== prs (Ribose-phosphate pyrophosphokinase), Bacillus subtilis [P14193] ==

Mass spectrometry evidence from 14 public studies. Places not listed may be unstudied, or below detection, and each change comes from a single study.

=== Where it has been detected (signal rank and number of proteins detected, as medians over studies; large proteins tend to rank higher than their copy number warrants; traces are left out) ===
cultured cells	rank 180 of 1600 (9 studies, middle half 150 to 220)
pellicle biofilm	rank 240 of 2500 (1 study)
spores	rank 250 of 1500 (2 studies, 230 to 270)
spores and germinating cells	rank 300 of 1500 (1 study)

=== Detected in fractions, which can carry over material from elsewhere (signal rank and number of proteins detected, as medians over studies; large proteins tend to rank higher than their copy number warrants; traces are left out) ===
cultured cells, soluble fraction	rank 75 of 1700 (1 study)
cultured cells, cytosol	rank 160 of 1100 (1 study)

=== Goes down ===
3% ethanol (60 min) vs untreated, in stressosome deletion strain [Bacillus subtilis PY79 cells with clean deletion of rsbRA-rsbS and all other stressosome components]: 1.5× (n=3)
3% ethanol (60 min) vs untreated, in rsbRA/rsbS stop-codon strain [Bacillus subtilis PY79 cells with stop codons in rsbRA and rsbS and deletion of other stressosome components]: 1.5× (n=3)
transition phase vs late exponential phase, wild type [Bacillus subtilis 168 cells grown in LB]: 1.6× (n=4)